## Protein composition of lung from NSG mice (1 to 331 of 6956)

Whole lungs were collected from immunodeficient NSG mice, which lack mature lymphocytes. The mice had received vehicle, wild-type L-asparaginase or the Q59L variant and were sampled between day 0 and day 8, and these conditions are pooled here. Asparaginase is used against leukaemia because it removes asparagine from the blood.

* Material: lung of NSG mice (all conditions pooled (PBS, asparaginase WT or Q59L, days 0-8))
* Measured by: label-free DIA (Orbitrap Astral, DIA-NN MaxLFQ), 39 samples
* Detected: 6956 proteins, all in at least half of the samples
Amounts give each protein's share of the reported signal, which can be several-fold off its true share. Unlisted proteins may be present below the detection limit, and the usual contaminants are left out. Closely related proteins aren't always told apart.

Gene name,Protein name,Amount (%),Detected in
Hbb-bs,Beta-globin,7.5,39/39
Hba,Hemoglobin subunit alpha,4.7,39/39
Actb/Actg1,"Actin, cytoplasmic 1",1.9,39/39
H4c1,Histone H4,1.6,39/39
H1-4,Histone H1.4,1.1,39/39
Ager,Advanced glycosylation end product-specific receptor,0.86,39/39
Vim,Vimentin,0.65,39/39
Msn,Moesin,0.64,39/39
Alb,Albumin,0.59,39/39
Prdx6,Peroxiredoxin-6,0.51,39/39
Cbr2,Carbonyl reductase [NADPH] 2,0.49,39/39
Serpina1b,Alpha-1-antitrypsin 1-2,0.47,39/39
Anxa5,Annexin A5,0.47,39/39
Ppia,Peptidyl-prolyl cis-trans isomerase A,0.46,39/39
Inmt,Indolethylamine N-methyltransferase,0.44,39/39
Tuba4a,Tubulin alpha-4A chain,0.43,39/39
Tubb4b,Tubulin beta-4B chain,0.42,39/39
Eef1a1,Elongation factor 1-alpha 1,0.41,39/39
Calm1/Calm2/Calm3,Calmodulin-1,0.41,39/39
Tuba1a,Tubulin alpha-1A chain,0.4,39/39
Gstm1,Glutathione S-transferase Mu 1,0.39,39/39
Aldh1a1,Aldehyde dehydrogenase 1A1,0.39,39/39
Apoa1,Apolipoprotein A-I,0.36,39/39
Ahnak,AHNAK nucleoprotein,0.36,39/39
Cav1,Caveolin-1,0.33,39/39
Ca2,Carbonic anhydrase 2,0.3,39/39
Hsp90ab1,Heat shock protein HSP 90-beta,0.3,39/39
Dpysl2,Dihydropyrimidinase-related protein 2,0.29,39/39
Ywhaz,14-3-3 protein zeta/delta,0.29,39/39
Gapdh,Glyceraldehyde-3-phosphate dehydrogenase,0.28,39/39
Hspa5,Endoplasmic reticulum chaperone BiP,0.28,39/39
Aldh2,"Aldehyde dehydrogenase, mitochondrial",0.28,39/39
Selenbp1,Methanethiol oxidase,0.28,39/39
Prdx1,Peroxiredoxin-1,0.28,39/39
Tagln2,Transgelin-2,0.26,39/39
Myh9,Myosin-9,0.26,39/39
Pdia3,Protein disulfide-isomerase A3,0.26,39/39
Serpina3k,Serine protease inhibitor A3K,0.25,39/39
Anxa3,Annexin A3,0.25,39/39
Cavin2,Caveolae-associated protein 2,0.24,39/39
Lcp1,Plastin-2,0.23,39/39
Myl6,Myosin light polypeptide 6,0.23,39/39
Ces1d,Carboxylesterase 1D,0.23,39/39
Acta1,"Actin, alpha skeletal muscle",0.23,39/39
Prdx2,Peroxiredoxin-2,0.22,39/39
Ehd4,EH domain-containing protein 4,0.22,39/39
Cd36,Platelet glycoprotein 4,0.22,39/39
Aldoa,Fructose-bisphosphate aldolase A,0.21,39/39
Col1a1,Collagen alpha-1(I) chain,0.21,39/39
Hspa8,Heat shock cognate 71 kDa protein,0.21,39/39
H1-0,Histone H1.0,0.21,39/39
Col4a2,Collagen alpha-2(IV) chain,0.2,39/39
H2bc18,Histone H2B type 2-B,0.2,39/39
H1-2,Histone H1.2,0.2,39/39
Sptbn1,"Spectrin beta chain, non-erythrocytic 1",0.2,39/39
Anxa2,Annexin A2,0.19,39/39
Nme1,Nucleoside diphosphate kinase A,0.19,39/39
Atp5f1b,"ATP synthase F(1) complex catalytic subunit beta, mitochondrial",0.19,39/39
Cavin1,Caveolae-associated protein 1,0.19,39/39
Fmo2,Dimethylaniline monooxygenase [N-oxide-forming] 2,0.19,39/39
Hnrnpa3,Heterogeneous nuclear ribonucleoprotein A3,0.19,39/39
Pfn1,Profilin-1,0.19,39/39
Flna,Filamin-A,0.19,39/39
Scgb1a1,Uteroglobin,0.19,39/39
Ldha,L-lactate dehydrogenase A chain,0.19,39/39
Txn,Thioredoxin,0.18,39/39
Ehd2,EH domain-containing protein 2,0.18,39/39
Bgn,Biglycan,0.18,39/39
Kdm2b,Lysine-specific demethylase 2B,0.18,39/39
Tmt1a,Methyltransferase like 7A1,0.17,39/39
Pkm,Pyruvate kinase PKM,0.17,39/39
Myl9,Myosin regulatory light polypeptide 9,0.17,39/39
Ehd1,EH domain-containing protein 1,0.16,39/39
Atp5f1a,"ATP synthase F(1) complex subunit alpha, mitochondrial",0.16,39/39
Ywhae,14-3-3 protein epsilon,0.16,39/39
Arf5,ADP-ribosylation factor 5,0.16,39/39
Tubb5,Tubulin beta-5 chain,0.16,39/39
Arhgdia,Rho GDP-dissociation inhibitor 1,0.16,39/39
Tmsb4x,Thymosin beta-4,0.15,39/39
Krt19,"Keratin, type I cytoskeletal 19",0.15,39/39
Cyb5r3,NADH-cytochrome b5 reductase 3,0.15,39/39
Tln1,Talin-1,0.15,39/39
Actg2,"Actin, gamma-enteric smooth muscle",0.15,39/39
Ogn,Mimecan,0.15,39/39
Myo1c,Unconventional myosin-Ic,0.15,39/39
Hnrnpa2b1,Heterogeneous nuclear ribonucleoproteins A2/B1,0.15,39/39
Pgk1,Phosphoglycerate kinase 1,0.15,39/39
Anxa6,Annexin A6,0.15,39/39
Bcam,Basal cell adhesion molecule,0.15,39/39
Vcl,Vinculin,0.14,39/39
H2az1/H2az2,Histone H2A.Z,0.14,39/39
Pzp,Pregnancy zone protein,0.14,39/39
Prdx4,Peroxiredoxin-4,0.14,39/39
Hspg2,Basement membrane-specific heparan sulfate proteoglycan core protein,0.14,39/39
Gsn,Gelsolin,0.14,39/39
Fkbp1a,Peptidyl-prolyl cis-trans isomerase FKBP1A,0.14,39/39
Myh14,Myosin-14,0.13,39/39
Eno1,Alpha-enolase,0.13,39/39
Ilk,Scaffold protein ILK,0.13,39/39
Gstm2,Glutathione S-transferase Mu 2,0.13,39/39
Mdh2,"Malate dehydrogenase, mitochondrial",0.13,39/39
Cyp2f2,Cytochrome P450 2F2,0.13,39/39
Cyb5a,Cytochrome b5,0.13,39/39
Fgb,Fibrinogen beta chain,0.13,39/39
Thbd,Thrombomodulin,0.13,39/39
Vat1,Synaptic vesicle membrane protein VAT-1 homolog,0.13,39/39
Tpm1,Tropomyosin alpha-1 chain,0.13,39/39
Mdh1,"Malate dehydrogenase, cytoplasmic",0.13,39/39
Rab1a,Ras-related protein Rab-1A,0.12,39/39
Fmo1,Flavin-containing monooxygenase 1,0.12,39/39
Ywhab,14-3-3 protein beta/alpha,0.12,39/39
Lmna,Prelamin-A/C,0.12,39/39
Rab35,Ras-related protein Rab-35,0.12,39/39
Tgm2,Protein-glutamine gamma-glutamyltransferase 2,0.12,39/39
Hmgb1,High mobility group protein B1,0.12,39/39
Serpina1a/Serpina1c,Alpha-1-antitrypsin 1-1,0.12,39/39
Sptan1,"Spectrin alpha chain, non-erythrocytic 1",0.12,39/39
Hnrnpk,Heterogeneous nuclear ribonucleoprotein K,0.12,39/39
P4hb,Protein disulfide-isomerase,0.12,39/39
Fabp5,Fatty acid-binding protein 5,0.11,39/39
Anxa1,Annexin A1,0.11,39/39
Ca1,Carbonic anhydrase 1,0.11,39/39
Cltc,Clathrin heavy chain 1,0.11,39/39
C3,Complement C3,0.11,39/39
Tpm3,Tropomyosin alpha-3 chain,0.11,39/39
Ran,GTP-binding nuclear protein Ran,0.11,39/39
Itgb1,Integrin beta-1,0.11,39/39
Col6a3,Collagen alpha-3(VI) chain,0.11,39/39
Cfl1,Cofilin-1,0.11,39/39
Prdx5,"Peroxiredoxin-5, mitochondrial",0.11,39/39
Fga,Fibrinogen alpha chain,0.11,39/39
Vcp,Transitional endoplasmic reticulum ATPase,0.1,39/39
Actn4,Alpha-actinin-4,0.1,39/39
Actn1,Alpha-actinin-1,0.1,39/39
Rps27a,Ubiquitin-ribosomal protein eS31 fusion protein,0.1,39/39
Slc25a5,ADP/ATP translocase 2,0.1,39/39
Ywhag,14-3-3 protein gamma,0.1,39/39
Tpm3-rs7,"Tropomyosin 3, related sequence 7",0.1,39/39
Mtco2,Cytochrome c oxidase subunit 2,0.1,39/39
Gimap4,GTPase IMAP family member 4,0.1,39/39
Fgg,Fibrinogen gamma chain,0.1,39/39
Tns1,Tensin-1,0.099,39/39
Col4a1,Collagen alpha-1(IV) chain,0.098,39/39
Rap1b,Ras-related protein Rap-1b,0.097,39/39
B2m,Beta-2-microglobulin,0.096,39/39
Marcks,Myristoylated alanine-rich C-kinase substrate,0.096,39/39
Icam1,Intercellular adhesion molecule 1,0.095,39/39
Etfa,"Electron transfer flavoprotein subunit alpha, mitochondrial",0.095,39/39
Plec,Plectin,0.094,39/39
Gstp1,Glutathione S-transferase P 1,0.094,39/39
H1-5,Histone H1.5,0.094,39/39
C4b,Complement C4-B,0.092,39/39
Clic5,Chloride intracellular channel protein 5,0.092,39/39
Cdc42,Cell division control protein 42 homolog,0.092,39/39
Dstn,Destrin,0.092,39/39
Rps3,Small ribosomal subunit protein uS3,0.092,39/39
Kng1,Kininogen-1,0.091,39/39
Krt7,"Keratin, type II cytoskeletal 7",0.091,39/39
Hspe1,"10 kDa heat shock protein, mitochondrial",0.091,39/39
Anxa4,Annexin A4,0.09,39/39
Rab11b,Ras-related protein Rab-11B,0.09,39/39
C1qtnf9,Complement C1q and tumor necrosis factor-related protein 9,0.09,38/39
Rsu1,Ras suppressor protein 1,0.09,39/39
Col1a2,Collagen alpha-2(I) chain,0.09,39/39
Gpx1,Glutathione peroxidase 1,0.089,39/39
Tpm4,Tropomyosin alpha-4 chain,0.089,39/39
Macroh2a1,Core histone macro-H2A.1,0.089,39/39
Mif,Macrophage migration inhibitory factor,0.088,39/39
Fasn,Fatty acid synthase,0.088,39/39
Eif4a1,Eukaryotic initiation factor 4A-I,0.088,39/39
Hsp90b1,Endoplasmin,0.087,39/39
Gdi2,Rab GDP dissociation inhibitor beta,0.087,39/39
Cox5b,"Cytochrome c oxidase subunit 5B, mitochondrial",0.086,39/39
Csrp1,Cysteine and glycine-rich protein 1,0.086,39/39
S100a10,Protein S100-A10,0.086,39/39
Myl12b,Myosin regulatory light chain 12B,0.086,39/39
Atp1a1,Sodium/potassium-transporting ATPase subunit alpha-1,0.085,39/39
Myo1d,Unconventional myosin-Id,0.085,39/39
Cyp4b1,Cytochrome P450 4B1,0.085,39/39
Gprc5a,Retinoic acid-induced protein 3,0.085,39/39
Rplp2,Large ribosomal subunit protein P2,0.085,39/39
Col6a2,Collagen alpha-2(VI) chain,0.084,39/39
Cox4i1,"Cytochrome c oxidase subunit 4 isoform 1, mitochondrial",0.084,39/39
Myh6,Myosin-6,0.084,39/39
Gpi,Glucose-6-phosphate isomerase,0.084,39/39
Slc4a1,Band 3 anion transport protein,0.083,39/39
Slc25a3,Solute carrier family 25 member 3,0.083,39/39
Zdbf2,DBF4-type zinc finger-containing protein 2 homolog,0.083,39/39
Lum,Lumican,0.082,39/39
Postn,Periostin,0.082,39/39
Prkar2a,cAMP-dependent protein kinase type II-alpha regulatory subunit,0.082,39/39
Ptms,Parathymosin,0.082,39/39
Tkt,Transketolase,0.081,39/39
Cfl2,Cofilin-2,0.08,39/39
Ace,Angiotensin-converting enzyme,0.08,39/39
Hspb1,Heat shock protein beta-1,0.08,39/39
Lman2,Vesicular integral-membrane protein VIP36,0.08,39/39
Taldo1,Transaldolase,0.079,39/39
Sec14l3,SEC14-like 3 (S. cerevisiae),0.079,39/39
Apoa4,Apolipoprotein A-IV,0.078,39/39
Krt8,"Keratin, type II cytoskeletal 8",0.078,39/39
Nid1,Nidogen-1,0.078,39/39
Pls3,Plastin-3,0.078,39/39
Hnrnpa1,Heterogeneous nuclear ribonucleoprotein A1,0.078,39/39
Actr2,Actin-related protein 2,0.077,39/39
Psma7,Proteasome subunit alpha type-7,0.077,39/39
Dbi,Acyl-CoA-binding protein,0.077,39/39
Slc25a4,ADP/ATP translocase 1,0.077,39/39
Rps3a,Small ribosomal subunit protein eS1,0.077,39/39
Glud1,"Glutamate dehydrogenase 1, mitochondrial",0.077,39/39
Iqgap1,Ras GTPase-activating-like protein IQGAP1,0.077,39/39
Zyx,Zyxin,0.077,39/39
Hadh,"Hydroxyacyl-coenzyme A dehydrogenase, mitochondrial",0.076,39/39
Gsta3,Glutathione S-transferase A3,0.076,39/39
Pebp1,Phosphatidylethanolamine-binding protein 1,0.075,39/39
Myh11,Myosin-11,0.075,39/39
Arpc4,Actin-related protein 2/3 complex subunit 4,0.075,39/39
Ptma,Prothymosin alpha,0.074,39/39
Chil3,Chitinase-like protein 3,0.074,39/39
Idh2,"Isocitrate dehydrogenase [NADP], mitochondrial",0.074,39/39
Rpl27a,Large ribosomal subunit protein uL15,0.074,39/39
Rps28,Small ribosomal subunit protein eS28,0.074,39/39
Lamb2,Laminin subunit beta-2,0.073,39/39
Gnb1,Guanine nucleotide-binding protein G(I)/G(S)/G(T) subunit beta-1,0.073,39/39
Prx,Periaxin,0.073,39/39
Sri,Sorcin,0.073,39/39
Cat,Catalase,0.072,39/39
Rack1,Small ribosomal subunit protein RACK1,0.072,39/39
Ppp2r1a,Serine/threonine-protein phosphatase 2A 65 kDa regulatory subunit A alpha isoform,0.072,39/39
Rpl18,Large ribosomal subunit protein eL18,0.072,39/39
Ttr,Transthyretin,0.072,39/39
Hpx,Hemopexin,0.072,39/39
Rpl14,Large ribosomal subunit protein eL14,0.071,39/39
Vtn,Vitronectin,0.071,39/39
Ncbp2as2,Ncbp2 antisense 2 (head to head),0.071,26/39
Cs,"Citrate synthase, mitochondrial",0.071,39/39
Rpl17,Large ribosomal subunit protein uL22,0.07,39/39
Wdr1,WD repeat-containing protein 1,0.069,39/39
Eef2,Elongation factor 2,0.069,39/39
Myo1b,Unconventional myosin-Ib,0.069,39/39
Col6a1,Collagen alpha-1(VI) chain,0.069,39/39
Rpl22,Large ribosomal subunit protein eL22,0.068,39/39
Myh10,Myosin-10,0.067,39/39
Cav2,Caveolin-2,0.067,39/39
Lamc1,Laminin subunit gamma-1,0.067,39/39
Calr,Calreticulin,0.067,39/39
Sftpa1,Pulmonary surfactant-associated protein A,0.067,39/39
Cndp2,Cytosolic non-specific dipeptidase,0.066,39/39
Pakap,PALM2-AKAP2 fusion protein,0.066,39/39
Hnrnpd,Heterogeneous nuclear ribonucleoprotein D0,0.066,39/39
Ngp,Neutrophilic granule protein,0.066,39/39
Prelp,Prolargin,0.065,39/39
Ywhah,14-3-3 protein eta,0.065,39/39
Tpi1,Triosephosphate isomerase,0.064,39/39
Hnrnpu,Heterogeneous nuclear ribonucleoprotein U,0.064,39/39
Atp2a2,Sarcoplasmic/endoplasmic reticulum calcium ATPase 2,0.064,39/39
Capza2,F-actin-capping protein subunit alpha-2,0.063,39/39
Ppib,Peptidyl-prolyl cis-trans isomerase B,0.063,39/39
Ces1c,Carboxylesterase 1C,0.063,39/39
Rpl6,Large ribosomal subunit protein eL6,0.062,39/39
Idh1,Isocitrate dehydrogenase [NADP] cytoplasmic,0.062,39/39
Dync1h1,Cytoplasmic dynein 1 heavy chain 1,0.062,39/39
Adh1,Alcohol dehydrogenase 1,0.061,39/39
Actr3,Actin-related protein 3,0.061,39/39
Rps15a,Small ribosomal subunit protein uS8,0.061,39/39
Pgd,"6-phosphogluconate dehydrogenase, decarboxylating",0.061,39/39
Cap1,Adenylyl cyclase-associated protein 1,0.06,39/39
Ckb,Creatine kinase B-type,0.06,39/39
Map4,Microtubule-associated protein 4,0.059,39/39
Pgam1,Phosphoglycerate mutase 1,0.059,39/39
Mug1,Murinoglobulin-1,0.058,39/39
Limch1,LIM and calponin homology domains-containing protein 1,0.058,39/39
Serpinb6,Serpin B6,0.058,39/39
Rpl13a,Large ribosomal subunit protein uL13,0.058,39/39
Tst,Thiosulfate sulfurtransferase,0.057,39/39
Rab7a,Ras-related protein Rab-7a,0.057,39/39
Lmo7,LIM domain only 7,0.057,39/39
Atp5po,"ATP synthase peripheral stalk subunit OSCP, mitochondrial",0.057,39/39
Npm1,Nucleophosmin,0.057,39/39
Rab6a,Ras-related protein Rab-6A,0.056,39/39
Hnrnpm,Heterogeneous nuclear ribonucleoprotein M,0.056,39/39
Uba1,Ubiquitin-like modifier-activating enzyme 1,0.056,39/39
Ctnna1,Catenin alpha-1,0.056,39/39
Ahnak2,AHNAK nucleoprotein 2,0.056,39/39
Des,Desmin,0.055,39/39
Lasp1,LIM and SH3 domain protein 1,0.055,39/39
Etfb,Electron transfer flavoprotein subunit beta,0.055,39/39
Tubb2a,Tubulin beta-2A chain,0.055,39/39
Mcam,Cell surface glycoprotein MUC18,0.055,39/39
Sod2,"Superoxide dismutase [Mn], mitochondrial",0.054,39/39
Cyp2b10,Cytochrome P450 2B10,0.054,39/39
Psma4,Proteasome subunit alpha type-4,0.053,39/39
St13,Hsc70-interacting protein,0.053,39/39
Rdx,Radixin,0.053,39/39
Tagln,Transgelin,0.053,39/39
Rps10,Small ribosomal subunit protein eS10,0.053,39/39
Ldhb,L-lactate dehydrogenase B chain,0.053,39/39
Gpx3,Glutathione peroxidase 3,0.053,39/39
Lmnb1,Lamin-B1,0.052,39/39
Hspd1,"60 kDa heat shock protein, mitochondrial",0.052,39/39
Pgls,6-phosphogluconolactonase,0.052,39/39
Gsto1,Glutathione S-transferase omega-1,0.052,39/39
Dpep1,Dipeptidase 1,0.052,39/39
Rps8,Small ribosomal subunit protein eS8,0.052,39/39
Aldh6a1,"Methylmalonate-semialdehyde/malonate-semialdehyde dehydrogenase [acylating], mitochondrial",0.052,39/39
Pecam1,Platelet endothelial cell adhesion molecule,0.051,39/39
Rab5a,Ras-related protein Rab-5A,0.051,39/39
Hint1,Adenosine 5'-monophosphoramidase HINT1,0.051,39/39
Cnn1,Calponin-1,0.051,39/39
Cct2,T-complex protein 1 subunit beta,0.051,39/39
Samhd1,Deoxynucleoside triphosphate triphosphohydrolase SAMHD1,0.05,39/39
Rps18,Small ribosomal subunit protein uS13,0.05,39/39
Mylk,"Myosin light chain kinase, smooth muscle",0.05,39/39
Tjp1,Tight junction protein 1,0.05,39/39
Acaa2,"3-ketoacyl-CoA thiolase, mitochondrial",0.05,39/39
Epb41l2,Band 4.1-like protein 2,0.05,39/39
Ca4,Carbonic anhydrase 4,0.05,39/39
Clic1,Chloride intracellular channel protein 1,0.05,39/39
Rab33b,Ras-related protein Rab-33B,0.049,39/39
Ctsd,Cathepsin D,0.049,39/39
Echs1,"Enoyl-CoA hydratase, mitochondrial",0.049,39/39
Hsp90aa1,Heat shock protein HSP 90-alpha,0.049,39/39
Canx,Calnexin,0.049,39/39
Orm1,Alpha-1-acid glycoprotein 1,0.049,39/39
Nherf2,Na(+)/H(+) exchange regulatory cofactor NHE-RF2,0.049,39/39
Fermt2,Fermitin family homolog 2,0.048,39/39
Hadha,"Trifunctional enzyme subunit alpha, mitochondrial",0.048,39/39
Ephx1,Epoxide hydrolase 1,0.048,39/39
Rras,Ras-related protein R-Ras,0.048,39/39
Ddah2,Putative hydrolase DDAH2,0.048,39/39
Rps12,Small ribosomal subunit protein eS12,0.048,39/39

Haemoglobin chains lead the list because the lung holds a large volume of blood. Lung-specific proteins include AGER, a marker of type I alveolar cells, together with INMT and carbonyl reductase 2. Caveolin-1 and cavin-2 reflect the thin alveolar and endothelial membranes.